LOC102724023, Uncharacterized protein, Homo sapiens [A0A0B4J2D5]

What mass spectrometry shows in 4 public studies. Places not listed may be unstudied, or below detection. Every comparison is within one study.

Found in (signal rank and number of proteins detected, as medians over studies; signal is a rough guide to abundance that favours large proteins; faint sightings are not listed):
* mature monocyte-derived dendritic cells (Homo sapiens with human herpesvirus 1) — rank 370 of 3800 (1 study)
* monocyte-derived mature dendritic cells (Homo sapiens with Human alphaherpesvirus 1) — rank 480 of 3900 (1 study)
* mature monocyte-derived dendritic cells (Homo sapiens with human herpesvirus 2) — rank 560 of 3800 (1 study)
* retina — rank 440 of 2100 (1 study)
* monocyte-derived mature dendritic cells — rank 660 of 3900 (1 study)
* monocyte-derived mature dendritic cells (Homo sapiens with Human alphaherpesvirus 2) — rank 700 of 3900 (1 study)
* mature monocyte-derived dendritic cells — rank 1000 of 3800 (1 study)
* OKF6/TERT1 cells — rank 1200 of 4100 (1 study)

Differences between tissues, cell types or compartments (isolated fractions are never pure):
* small membrane-bound remnants vs cell lysate — human SW480 colorectal cancer cells — quantified only in SW480 lysate (n=3)